Proteinase K-resistant sedimented pellet from human HT1197 bladder cancer cells, resuspended in water (1 to 295 of 1478)

HT1197 is an invasive human bladder carcinoma cell line. Cell lysates were treated with RNase and proteinase K, then spun through a sucrose cushion so that protease-resistant aggregates such as amyloids collect in the pellet. This pellet was taken up in water, which does not dissolve amyloid fibrils, before gel loading and mass spectrometry.

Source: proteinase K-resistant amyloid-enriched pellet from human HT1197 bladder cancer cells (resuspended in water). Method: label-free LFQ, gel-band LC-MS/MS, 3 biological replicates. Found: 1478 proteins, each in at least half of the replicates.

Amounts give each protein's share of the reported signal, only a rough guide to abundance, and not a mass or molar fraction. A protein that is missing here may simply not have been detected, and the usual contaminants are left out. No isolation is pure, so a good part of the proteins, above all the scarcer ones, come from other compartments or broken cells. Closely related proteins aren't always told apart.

Tubulin alpha-1B chain (TUBA1B): 6.3%, usual location: cytoplasm and cytoskeleton; L-lactate dehydrogenase A chain (LDHA): 2.4%, usual location: cytoplasm; Tubulin beta-4B chain (TUBB4B): 2.2%, usual location: cytoplasm and cytoskeleton; Histone H4 (H4C1): 1.9%, usual location: nucleus and chromosome; Actin, cytoplasmic 2 (ACTG1): 1.9%, usual location: cytoplasm and cytoskeleton; Elongation factor 1-gamma (EEF1G): 1.6%; Heat shock protein HSP 90-beta (HSP90AB1): 1.5%, usual location: cytoplasm and melanosome; DNA-dependent protein kinase catalytic subunit (PRKDC): 1.5%, usual location: nucleus and nucleolus.
Nucleophosmin (NPM1): 1.4%, usual location: nucleus and nucleolus; Small ribosomal subunit protein uS4 (RPS9): 1.2%, usual location: cytoplasm and nucleus; Small ribosomal subunit protein uS3 (RPS3): 1.2%, usual location: cytoplasm and nucleus; Putative elongation factor 1-alpha-like 3 (EEF1A1P5/EEF1A1): 1.2%, usual location: cytoplasm; Cytoplasmic dynein 1 heavy chain 1 (DYNC1H1): 1.1%, usual location: cytoplasm and cytoskeleton; Transferrin receptor protein 1 (TFRC): 0.99%, usual location: cell membrane and melanosome; Myosin-9 (MYH9): 0.91%, usual location: cytoplasm and cytoskeleton; Peroxiredoxin-6 (PRDX6): 0.85%, usual location: cytoplasm and lysosome.
Small ribosomal subunit protein uS9 (RPS16): 0.82%, usual location: cytoplasm and nucleus; Small ribosomal subunit protein eS8 (RPS8): 0.82%, usual location: cytoplasm and membrane; Small ribosomal subunit protein uS13 (RPS18): 0.8%, usual location: cytoplasm; Fatty acid synthase (FASN): 0.78%, usual location: cytoplasm and melanosome; Exportin-2 (CSE1L): 0.76%, usual location: cytoplasm and nucleus; Clathrin heavy chain 1 (CLTC): 0.69%, usual location: cytoplasmic vesicle membrane and membrane; Small ribosomal subunit protein eS1 (RPS3A): 0.68%, usual location: cytoplasm and nucleus; Tubulin beta chain (TUBB): 0.63%, usual location: cytoplasm and cytoskeleton.
Glycogen phosphorylase, liver form (PYGL): 0.62%, usual location: cytoplasm and cytosol; 6-phosphogluconate dehydrogenase, decarboxylating (PGD): 0.62%, usual location: cytoplasm; Stalled ribosome sensor GCN1 (GCN1): 0.6%, usual location: cytoplasm; Small ribosomal subunit protein uS5 (RPS2): 0.6%, usual location: cytoplasm and nucleus; ADP-ribosylation factor 1 (ARF1/ARF3): 0.58%, usual location: Golgi and synapse; CTP synthase 1 (CTPS1): 0.57%, usual location: cytoplasm and cytosol; Histone H2B type 1-L (H2BC13/H2BC14/H2BC15/…): 0.56%, usual location: nucleus and chromosome; Coatomer subunit beta (COPB1): 0.55%, usual location: cytoplasm and Golgi.
ATP-dependent 6-phosphofructokinase, platelet type (PFKP): 0.54%, usual location: cytoplasm; Glyceraldehyde-3-phosphate dehydrogenase (GAPDH): 0.54%, usual location: cytoplasm and cytosol; ATP synthase F(1) complex subunit beta, mitochondrial (ATP5F1B): 0.52%, usual location: mitochondrion; Histone H3.2 (H3C15): 0.49%, usual location: nucleus and chromosome; Protein transport protein Sec61 subunit alpha isoform 1 (SEC61A1): 0.49%, usual location: endoplasmic reticulum; ADP/ATP translocase 3 (SLC25A6): 0.48%, usual location: mitochondrion and membrane; Histone H2A type 2-C (H2AC20/H2AC18/H2AC14/…): 0.47%, usual location: nucleus and chromosome; Eukaryotic initiation factor 4A-I (EIF4A1/EIF4A2): 0.42%, usual location: cytoplasm and perinuclear region.
Large ribosomal subunit protein uL30 (RPL7): 0.41%, usual location: cytoplasm; Large ribosomal subunit protein eL14 (RPL14): 0.41%, usual location: cytoplasm; Small ribosomal subunit protein RACK1 (RACK1): 0.41%, usual location: cell membrane and cytoplasm; T-complex protein 1 subunit alpha (TCP1): 0.41%, usual location: cytoplasm and cytosol; Large ribosomal subunit protein uL10 (RPLP0/RPLP0P6): 0.41%, usual location: nucleus and cytoplasm; Small ribosomal subunit protein uS8 (RPS15A): 0.4%, usual location: cytoplasm and nucleus; Small ribosomal subunit protein eS4, X isoform (RPS4X): 0.39%, usual location: cytoplasm and nucleus; Cytosolic purine 5'-nucleotidase (NT5C2): 0.37%, usual location: cytoplasm and cytosol.
Large ribosomal subunit protein eL18 (RPL18): 0.37%, usual location: cytoplasm and cytosol; Claudin-6 (CLDN6): 0.37%, usual location: cell junction and tight junction; Puromycin-sensitive aminopeptidase (NPEPPS/NPEPPSL1): 0.36%, usual location: cytoplasm and cytosol; Large ribosomal subunit protein uL3 (RPL3): 0.35%, usual location: nucleus and nucleolus; Filamin-B (FLNB): 0.34%, usual location: cytoplasm and cell cortex; Ras-related protein Rab-11A (RAB11A/RAB11B): 0.34%, usual location: cell membrane and endosome membrane; Small ribosomal subunit protein eS7 (RPS7): 0.34%, usual location: cytoplasm and cytoskeleton; Small ribosomal subunit protein uS15 (RPS13): 0.33%, usual location: cytoplasm and nucleus.
Transmembrane protein 33 (TMEM33): 0.33%, usual location: endoplasmic reticulum and melanosome; T-complex protein 1 subunit delta (CCT4): 0.33%, usual location: cytoplasm and melanosome; Amino acid transporter heavy chain SLC3A2 (SLC3A2): 0.32%, usual location: apical cell membrane and cell membrane; Fatty acid CoA ligase Acsl3 (ACSL3): 0.32%, usual location: mitochondrion and peroxisome; Pyruvate kinase PKM (PKM): 0.31%, usual location: cytoplasm and nucleus; Large ribosomal subunit protein eL30 (RPL30): 0.3%, usual location: cytoplasm; Ezrin (EZR): 0.3%, usual location: apical cell membrane and cell projection; Cullin-associated NEDD8-dissociated protein 1 (CAND1): 0.29%, usual location: cytoplasm and nucleus.
Solute carrier family 25 member 3 (SLC25A3): 0.29%, usual location: mitochondrion; Ras-related protein Rab-1A (RAB1A): 0.28%, usual location: Golgi and endoplasmic reticulum; Dolichyl-diphosphooligosaccharide--protein glycosyltransferase subunit DAD1 (DAD1): 0.28%, usual location: endoplasmic reticulum; 26S proteasome non-ATPase regulatory subunit 3 (PSMD3): 0.28%; Heat shock protein HSP 90-alpha (HSP90AA1): 0.28%, usual location: nucleus and cytoplasm; Leucine-rich PPR motif-containing protein, mitochondrial (LRPPRC): 0.28%, usual location: mitochondrion and nucleus; Exportin-1 (XPO1): 0.28%, usual location: cytoplasm and nucleus; Ras-related protein Rab-2A (RAB2A/RAB2B): 0.27%, usual location: endoplasmic reticulum and melanosome.
Glycogen phosphorylase, brain form (PYGB): 0.27%; ATP synthase F(1) complex subunit alpha, mitochondrial (ATP5F1A): 0.26%, usual location: mitochondrion and cell membrane; AP-2 complex subunit alpha-1 (AP2A1): 0.26%, usual location: cell membrane and membrane; L-lactate dehydrogenase B chain (LDHB): 0.26%, usual location: cytoplasm and mitochondrion; Large ribosomal subunit protein uL18 (RPL5): 0.26%, usual location: cytoplasm and nucleus; Vacuolar protein sorting-associated protein 35 (VPS35): 0.25%, usual location: cytoplasm and membrane; Solute carrier family 2, facilitated glucose transporter member 3 (SLC2A3): 0.25%, usual location: cell membrane and perikaryon; Dolichyl-diphosphooligosaccharide--protein glycosyltransferase subunit STT3A (STT3A): 0.25%, usual location: endoplasmic reticulum.
Elongation factor 2 (EEF2): 0.25%, usual location: cytoplasm and nucleus; Endoplasmin (HSP90B1): 0.24%, usual location: endoplasmic reticulum and sarcoplasmic reticulum lumen; Ubiquitin-ribosomal protein eL40 fusion protein (UBA52/RPS27A/UBB/…): 0.24%, usual location: cytoplasm and nucleus; Serine hydroxymethyltransferase, mitochondrial (SHMT2): 0.24%, usual location: mitochondrion and cytoplasm; Large ribosomal subunit protein eL15 (RPL15): 0.24%, usual location: cytoplasm; Large ribosomal subunit protein eL8 (RPL7A): 0.23%, usual location: cytoplasm; Lysine--tRNA ligase (KARS1): 0.23%, usual location: cytoplasm and cytosol; Large ribosomal subunit protein uL4 (RPL4): 0.23%, usual location: cytoplasm.
ATP-citrate synthase (ACLY): 0.22%, usual location: cytoplasm and cytosol; Large ribosomal subunit protein eL13 (RPL13): 0.22%, usual location: cytoplasm; Large ribosomal subunit protein eL21 (RPL21): 0.22%, usual location: cytoplasm and cytosol; Very-long-chain 3-oxoacyl-CoA reductase (HSD17B12): 0.22%, usual location: endoplasmic reticulum; Coatomer subunit gamma-1 (COPG1): 0.22%, usual location: cytoplasm and Golgi; Small ribosomal subunit protein uS17 (RPS11): 0.21%, usual location: cytoplasm and nucleus; E3 ubiquitin-protein ligase UBR4 (UBR4): 0.21%, usual location: cytoplasm and cytoskeleton; 14-3-3 protein zeta/delta (YWHAZ): 0.21%, usual location: cytoplasm and melanosome.
Caveolin-1 (CAV1): 0.21%, usual location: Golgi and cell membrane; 26S proteasome non-ATPase regulatory subunit 11 (PSMD11): 0.21%, usual location: nucleus and cytoplasm; Protein Niban 2 (NIBAN2): 0.21%, usual location: cytoplasm and cytosol; Small ribosomal subunit protein eS25 (RPS25): 0.21%, usual location: cytoplasm; Small ribosomal subunit protein eS10 (RPS10): 0.2%, usual location: cytoplasm and nucleus; Signal transducer and activator of transcription 1-alpha/beta (STAT1): 0.2%, usual location: cytoplasm and nucleus; Small ribosomal subunit protein uS2 (RPSA/RPSA2): 0.2%, usual location: cell membrane and cytoplasm; Neutral alpha-glucosidase AB (GANAB): 0.2%, usual location: endoplasmic reticulum and Golgi.
Coatomer subunit alpha (COPA): 0.19%, usual location: cytoplasm and Golgi; Large ribosomal subunit protein eL24 (RPL24): 0.19%, usual location: cytoplasm; Large ribosomal subunit protein uL15 (RPL27A): 0.19%, usual location: cytoplasm; AP-1 complex subunit gamma-1 (AP1G1): 0.19%, usual location: Golgi and cytoplasmic vesicle; Annexin A1 (ANXA1): 0.19%, usual location: nucleus and cytoplasm; Surfeit locus protein 4 (SURF4): 0.19%, usual location: endoplasmic reticulum and Golgi; Large ribosomal subunit protein eL6 (RPL6): 0.19%, usual location: cytoplasm and cytosol; 26S proteasome non-ATPase regulatory subunit 12 (PSMD12): 0.19%.
Arginine--tRNA ligase, cytoplasmic (RARS1): 0.19%, usual location: cytoplasm and cytosol; Programmed cell death 6-interacting protein (PDCD6IP): 0.18%, usual location: cytoplasm and cytosol; Chloride intracellular channel protein 1 (CLIC1): 0.18%, usual location: nucleus and cytoplasm; Large ribosomal subunit protein uL13 (RPL13A): 0.18%, usual location: cytoplasm; Barrier-to-autointegration factor (BANF1): 0.18%, usual location: nucleus and chromosome; GTP-binding nuclear protein Ran (RAN): 0.18%, usual location: nucleus and cytoplasm; Isoleucine--tRNA ligase, cytoplasmic (IARS1): 0.18%, usual location: cytoplasm and cytosol; Ras-related C3 botulinum toxin substrate 1 (RAC1/RAC3/RAC2): 0.17%, usual location: cell membrane and melanosome.
Unconventional myosin-Ic (MYO1C): 0.17%, usual location: cytoplasm and nucleus; Large ribosomal subunit protein eL38 (RPL38): 0.17%, usual location: cytoplasm; Ras GTPase-activating-like protein IQGAP1 (IQGAP1): 0.17%, usual location: cell membrane and nucleus; Dynamin-2 (DNM2): 0.17%, usual location: cytoplasm and cytoskeleton; Sodium/potassium-transporting ATPase subunit beta-3 (ATP1B3): 0.17%, usual location: apical cell membrane and basolateral cell membrane; Ras-related protein Rab-6A (RAB6A/RAB6B): 0.16%, usual location: Golgi and cytoplasmic vesicle; EH domain-containing protein 1 (EHD1): 0.16%, usual location: recycling endosome membrane and early endosome membrane; Large ribosomal subunit protein eL28 (RPL28): 0.16%, usual location: cytoplasm.
ATP-dependent 6-phosphofructokinase, liver type (PFKL): 0.16%, usual location: cytoplasm; Large ribosomal subunit protein uL6 (RPL9): 0.15%, usual location: cytoplasm; Large ribosomal subunit protein eL33 (RPL35A): 0.15%, usual location: cytoplasm; Eukaryotic translation initiation factor 3 subunit E (EIF3E): 0.15%, usual location: cytoplasm and nucleus; Acid ceramidase (ASAH1): 0.15%, usual location: lysosome and secreted; Membrane-bound acylglycerophosphatidylinositol O-acyltransferase MBOAT7 (MBOAT7): 0.15%, usual location: endoplasmic reticulum; Glutathione S-transferase 3, mitochondrial (MGST3): 0.15%, usual location: mitochondrion; Ribosomal protein uL24-like (RPL26L1/RPL26): 0.15%.
T-complex protein 1 subunit gamma (CCT3): 0.15%, usual location: cytoplasm; Tryptophan--tRNA ligase, cytoplasmic (WARS1): 0.15%, usual location: cytoplasm; Keratin, type I cytoskeletal 18 (KRT18): 0.15%, usual location: nucleus and cytoplasm; 26S proteasome non-ATPase regulatory subunit 6 (PSMD6): 0.14%; Small ribosomal subunit protein uS12 (RPS23): 0.14%, usual location: cytoplasm and cytosol; Rho-related GTP-binding protein RhoC (RHOC): 0.14%, usual location: cell membrane and cleavage furrow; T-complex protein 1 subunit theta (CCT8): 0.14%, usual location: cytoplasm and cytoskeleton; 26S proteasome non-ATPase regulatory subunit 13 (PSMD13): 0.14%.
Monocarboxylate transporter 1 (SLC16A1): 0.14%, usual location: cell membrane and basolateral cell membrane; Large ribosomal subunit protein eL34 (RPL34): 0.14%, usual location: cytoplasm and cytosol; Non-selective voltage-gated ion channel VDAC2 (VDAC2): 0.14%, usual location: mitochondrion and membrane; Adenosylhomocysteinase (AHCY): 0.14%, usual location: cytoplasm and melanosome; Glutamine--fructose-6-phosphate aminotransferase [isomerizing] 1 (GFPT1): 0.14%; Eukaryotic translation initiation factor 2 subunit 1 (EIF2S1): 0.14%, usual location: cytoplasm and stress granule; Eukaryotic translation initiation factor 2 subunit 3 (EIF2S3/EIF2S3B): 0.14%, usual location: cytoplasm and cytosol; Large ribosomal subunit protein eL20 (RPL18A): 0.14%, usual location: cytoplasm.
Transitional endoplasmic reticulum ATPase (VCP): 0.14%, usual location: cytoplasm and cytosol; Calpain-2 catalytic subunit (CAPN2): 0.13%, usual location: cytoplasm and cell membrane; Aldehyde dehydrogenase family 3 member A2 (ALDH3A2): 0.13%, usual location: microsome membrane and endoplasmic reticulum; Importin-7 (IPO7): 0.13%, usual location: cytoplasm and nucleus; Reticulocalbin-1 (RCN1): 0.13%, usual location: endoplasmic reticulum; Sterol-4-alpha-carboxylate 3-dehydrogenase, decarboxylating (NSDHL): 0.13%, usual location: endoplasmic reticulum and lipid droplet; Adipocyte plasma membrane-associated protein (APMAP): 0.13%, usual location: membrane; Tubulin alpha-1C chain (TUBA1C): 0.13%, usual location: cytoplasm and cytoskeleton.
Eukaryotic translation initiation factor 3 subunit A (EIF3A): 0.13%, usual location: cytoplasm; Myoferlin (MYOF): 0.13%, usual location: cell membrane and nucleus; Synaptic vesicle membrane protein VAT-1 homolog (VAT1): 0.13%, usual location: cytoplasm and mitochondrion; Non-selective voltage-gated ion channel VDAC1 (VDAC1): 0.13%, usual location: mitochondrion and cell membrane; Cytoplasmic FMR1-interacting protein 1 (CYFIP1): 0.13%, usual location: cytoplasm and perinuclear region; ADP-ribosylation factor-like protein 1 (ARL1): 0.13%, usual location: Golgi and membrane; X-ray repair cross-complementing protein 5 (XRCC5): 0.13%, usual location: nucleus and nucleolus; Small ribosomal subunit protein eS26 (RPS26): 0.13%, usual location: cytoplasm and cytosol.
Myosin-10 (MYH10): 0.12%, usual location: cell projection and lamellipodium; Elongation factor Tu, mitochondrial (TUFM): 0.12%, usual location: mitochondrion; Small ribosomal subunit protein eS6 (RPS6): 0.12%, usual location: cytoplasm and nucleus; Aspartate--tRNA ligase, cytoplasmic (DARS1): 0.12%, usual location: cytoplasm and cytosol; Eukaryotic translation initiation factor 3 subunit L (EIF3L): 0.12%, usual location: cytoplasm; Transportin-1 (TNPO1): 0.12%, usual location: cytoplasm and nucleus; Basigin (BSG): 0.12%, usual location: melanosome and cell membrane; AP-2 complex subunit beta (AP2B1): 0.12%, usual location: cell membrane and membrane.
Large ribosomal subunit protein uL29 (RPL35): 0.12%, usual location: cytoplasm; Proliferating cell nuclear antigen (PCNA): 0.12%, usual location: nucleus; E3 ubiquitin-protein ligase HUWE1 (HUWE1): 0.12%, usual location: cytoplasm and nucleus; Serpin H1 (SERPINH1): 0.12%, usual location: endoplasmic reticulum; Fermitin family homolog 2 (FERMT2): 0.12%, usual location: cytoplasm and cell cortex; AP-3 complex subunit delta-1 (AP3D1): 0.11%, usual location: cytoplasm and Golgi; 60 kDa heat shock protein, mitochondrial (HSPD1): 0.11%, usual location: mitochondrion; 26S proteasome non-ATPase regulatory subunit 2 (PSMD2): 0.11%.
Polypyrimidine tract-binding protein 1 (PTBP1): 0.11%, usual location: nucleus; T-complex protein 1 subunit epsilon (CCT5): 0.11%, usual location: cytoplasm and cytoskeleton; Catenin delta-1 (CTNND1): 0.11%, usual location: cell junction and adherens junction; Ras-related protein Rab-14 (RAB14): 0.11%, usual location: recycling endosome and early endosome membrane; Protein diaphanous homolog 1 (DIAPH1): 0.11%, usual location: cell membrane and cell projection; Sodium/potassium-transporting ATPase subunit alpha-1 (ATP1A1): 0.11%, usual location: cell membrane and basolateral cell membrane; Ubiquitin carboxyl-terminal hydrolase 9X (USP9X): 0.11%, usual location: cytoplasm and cytosol; AP-2 complex subunit mu (AP2M1): 0.11%, usual location: cell membrane and membrane.
Heterogeneous nuclear ribonucleoprotein K (HNRNPK): 0.11%, usual location: cytoplasm and nucleus; Annexin A3 (ANXA3): 0.11%; Squalene synthase (FDFT1): 0.11%, usual location: endoplasmic reticulum; 7-dehydrocholesterol reductase (DHCR7): 0.11%, usual location: endoplasmic reticulum; Prostaglandin E synthase (PTGES): 0.11%, usual location: membrane and cytoplasm; L-xylulose reductase (DCXR): 0.11%, usual location: membrane; Large ribosomal subunit protein eL31 (RPL31): 0.11%, usual location: cytoplasm; Large ribosomal subunit protein eL27 (RPL27): 0.11%, usual location: cytoplasm and cytosol.
ADP/ATP translocase 2 (SLC25A5): 0.1%, usual location: mitochondrion and membrane; Synaptogyrin-2 (SYNGR2): 0.1%, usual location: cytoplasmic vesicle membrane and cytoplasmic vesicle; Apoptosis regulator BAX (BAX): 0.1%, usual location: mitochondrion and cytoplasm; Alpha-enolase (ENO1): 0.1%, usual location: cytoplasm and cell membrane; Phosphatidate cytidylyltransferase 2 (CDS2): 0.1%, usual location: endoplasmic reticulum; ADP-ribosylation factor 4 (ARF4): 0.1%, usual location: Golgi and membrane; Coatomer subunit delta (ARCN1): 0.1%, usual location: cytoplasm and Golgi; Antigen peptide transporter 1 (TAP1): 0.1%, usual location: endoplasmic reticulum.
Delta(24)-sterol reductase (DHCR24): 0.1%, usual location: endoplasmic reticulum and Golgi; Dolichyl-diphosphooligosaccharide--protein glycosyltransferase 48 kDa subunit (DDOST): 0.099%, usual location: endoplasmic reticulum; Semenogelin-1 (SEMG1): 0.099%, usual location: secreted; Large ribosomal subunit protein eL32 (RPL32): 0.099%, usual location: cytoplasm; Casein kinase II subunit alpha (CSNK2A1/CSNK2A3): 0.094%, usual location: nucleus; Junction plakoglobin (JUP): 0.093%, usual location: cell junction and adherens junction; N-alpha-acetyltransferase 15, NatA auxiliary subunit (NAA15): 0.093%, usual location: cytoplasm and nucleus; Nucleosome assembly protein 1-like 1 (NAP1L1): 0.093%, usual location: nucleus and melanosome.
Exportin-T (XPOT): 0.093%, usual location: nucleus and cytoplasm; Sodium-coupled neutral amino acid symporter 1 (SLC38A1): 0.092%, usual location: cell membrane; Protein-glutamine gamma-glutamyltransferase 2 (TGM2): 0.092%, usual location: cytoplasm and cytosol; Ferritin light chain (FTL): 0.091%, usual location: cytoplasmic vesicle and autophagosome; Solute carrier family 2, facilitated glucose transporter member 1 (SLC2A1): 0.091%, usual location: cell membrane and melanosome; Tubulin beta-2A chain (TUBB2A/TUBB2B): 0.091%, usual location: cytoplasm and cytoskeleton; Large ribosomal subunit protein uL5 (RPL11): 0.09%, usual location: nucleus and nucleolus; Sodium-dependent multivitamin transporter (SLC5A6): 0.09%, usual location: cell membrane and apical cell membrane.
Small ribosomal subunit protein eS24 (RPS24): 0.09%, usual location: cytoplasm and nucleus; Mannosyl-oligosaccharide glucosidase (MOGS): 0.089%, usual location: endoplasmic reticulum; Complex I assembly factor ACAD9, mitochondrial (ACAD9): 0.089%, usual location: mitochondrion; Large ribosomal subunit protein uL1 (RPL10A): 0.088%, usual location: cytoplasm; ATP synthase peripheral stalk subunit b, mitochondrial (ATP5PB): 0.087%, usual location: mitochondrion; Sarcoplasmic/endoplasmic reticulum calcium ATPase 2 (ATP2A2): 0.087%, usual location: endoplasmic reticulum and sarcoplasmic reticulum membrane; Proteasome adapter and scaffold protein ECM29 (ECPAS): 0.086%, usual location: endoplasmic reticulum and endosome; 26S proteasome non-ATPase regulatory subunit 8 (PSMD8): 0.085%.
Eukaryotic translation initiation factor 4 gamma 1 (EIF4G1): 0.084%, usual location: cytoplasm and nucleus; 26S proteasome regulatory subunit 8 (PSMC5): 0.084%, usual location: cytoplasm and nucleus; Thioredoxin-related transmembrane protein 2 (TMX2): 0.084%, usual location: endoplasmic reticulum and mitochondrion; Dolichyl-diphosphooligosaccharide--protein glycosyltransferase subunit 1 (RPN1): 0.084%, usual location: endoplasmic reticulum and melanosome; ATP synthase F(0) complex subunit g, mitochondrial (ATP5MG): 0.083%, usual location: mitochondrion; Antigen peptide transporter 2 (TAP2): 0.083%, usual location: endoplasmic reticulum; Dipeptidyl peptidase 4 (DPP4): 0.082%, usual location: secreted and cell membrane; FACT complex subunit SSRP1 (SSRP1): 0.082%, usual location: nucleus and nucleolus.
Peroxiredoxin-1 (PRDX1): 0.081%, usual location: cytoplasm and melanosome; Neutral amino acid transporter B(0) (SLC1A5): 0.08%, usual location: cell membrane and melanosome; Calnexin (CANX): 0.079%, usual location: endoplasmic reticulum and mitochondrion; Ferritin heavy chain (FTH1): 0.079%, usual location: cytoplasm and lysosome; Dynein light chain 2, cytoplasmic (DYNLL2/DYNLL1): 0.078%, usual location: cytoplasm and cytoskeleton; WD repeat-containing protein 1 (WDR1): 0.078%, usual location: cytoplasm and cytoskeleton; Adhesion G protein-coupled receptor E5 (ADGRE5): 0.077%, usual location: cell membrane and secreted; Catenin alpha-1 (CTNNA1): 0.077%, usual location: cytoplasm and cytoskeleton.
Glycogen [starch] synthase, muscle (GYS1): 0.077%; AP-3 complex subunit beta-1 (AP3B1): 0.076%, usual location: cytoplasmic vesicle and clathrin-coated vesicle membrane; Serine/threonine-protein phosphatase PP1-alpha catalytic subunit (PPP1CA): 0.076%, usual location: cytoplasm and nucleus; Importin-5 (IPO5): 0.076%, usual location: cytoplasm and nucleus; AP-2 complex subunit sigma (AP2S1): 0.075%, usual location: cell membrane and membrane; ATP-dependent RNA helicase DDX39A (DDX39A): 0.075%, usual location: nucleus and cytoplasm; ATP-dependent RNA helicase A (DHX9): 0.075%, usual location: nucleus and nucleoplasm; Eukaryotic translation initiation factor 3 subunit B (EIF3B): 0.074%, usual location: cytoplasm and stress granule.
Cyclin-dependent kinase 2 (CDK2): 0.074%, usual location: cytoplasm and cytoskeleton; Phosphatidylinositol-binding clathrin assembly protein (PICALM): 0.074%, usual location: cell membrane and membrane; Large ribosomal subunit protein uL16 (RPL10): 0.073%, usual location: cytoplasm; Signal recognition particle receptor subunit beta (SRPRB): 0.073%, usual location: endoplasmic reticulum; Nicastrin (NCSTN): 0.073%, usual location: membrane and cytoplasmic vesicle membrane; AT-rich interactive domain-containing protein 3A (ARID3A): 0.073%, usual location: nucleus and cytoplasm; RNA cytosine C(5)-methyltransferase NSUN2 (NSUN2): 0.072%, usual location: nucleus and nucleolus; X-ray repair cross-complementing protein 6 (XRCC6): 0.072%, usual location: nucleus and chromosome.
Methionine--tRNA ligase, cytoplasmic (MARS1): 0.072%, usual location: cytoplasm and cytosol; Lanosterol synthase (LSS): 0.072%, usual location: endoplasmic reticulum; Small ribosomal subunit protein eS12 (RPS12): 0.072%, usual location: cytoplasm and nucleus; Interferon-induced GTP-binding protein Mx1 (MX1): 0.072%, usual location: cytoplasm and endoplasmic reticulum; Annexin A2 (ANXA2/ANXA2P2): 0.071%, usual location: secreted and extracellular space; ATP synthase F(1) complex subunit gamma, mitochondrial (ATP5F1C): 0.071%, usual location: mitochondrion; Microsomal glutathione S-transferase 1 (MGST1): 0.071%, usual location: endoplasmic reticulum and mitochondrion; DNA replication licensing factor MCM3 (MCM3): 0.07%, usual location: nucleus and chromosome.
ATP-dependent RNA helicase DHX15 (DHX15): 0.07%, usual location: nucleus and nucleolus; Actin-related protein 3 (ACTR3): 0.07%, usual location: cytoplasm and cytoskeleton; T-complex protein 1 subunit eta (CCT7): 0.07%, usual location: cytoplasm; Valine--tRNA ligase (VARS1): 0.069%; D-3-phosphoglycerate dehydrogenase (PHGDH): 0.069%; ATP-dependent RNA helicase DDX3X (DDX3X/DDX3Y): 0.069%, usual location: cell membrane and nucleus; Ras-related protein Rab-5C (RAB5C): 0.069%, usual location: cell membrane and early endosome membrane; Large ribosomal subunit protein uL2 (RPL8): 0.068%, usual location: cytoplasm.
Chloride intracellular channel protein 4 (CLIC4): 0.068%, usual location: cytoplasm and cytoskeleton; Rab GDP dissociation inhibitor beta (GDI2/GDI1): 0.068%, usual location: cytoplasm and membrane; Battenin (CLN3): 0.067%, usual location: lysosome and late endosome; Exportin-7 (XPO7): 0.067%, usual location: cytoplasm and nucleus; Importin subunit beta-1 (KPNB1): 0.067%, usual location: cytoplasm and nucleus; Signal peptide peptidase (HM13): 0.067%, usual location: endoplasmic reticulum and membrane; Large ribosomal subunit protein uL22 (RPL17): 0.067%, usual location: cytoplasm; Lysosome-associated membrane glycoprotein 1 (LAMP1): 0.066%, usual location: lysosome and endosome membrane.
Electron transfer flavoprotein subunit alpha, mitochondrial (ETFA): 0.066%, usual location: mitochondrion; UDP-glucose 4-epimerase (GALE): 0.066%; Thioredoxin-related transmembrane protein 1 (TMX1): 0.066%, usual location: endoplasmic reticulum and mitochondrion; Nuclear cap-binding protein subunit 1 (NCBP1): 0.065%, usual location: nucleus and cytoplasm; Actin-related protein 2/3 complex subunit 4 (ARPC4): 0.065%, usual location: cytoplasm and cytoskeleton; Mitochondrial 2-oxoglutarate/malate carrier protein (SLC25A11): 0.064%, usual location: mitochondrion; Prohibitin-2 (PHB2): 0.064%, usual location: mitochondrion and cytoplasm.

Tubulins, actin, lactate dehydrogenase A, histones and many small ribosomal subunit proteins lead the list. These are among the most abundant cellular proteins, so some may co-sediment with aggregates rather than be amyloid themselves.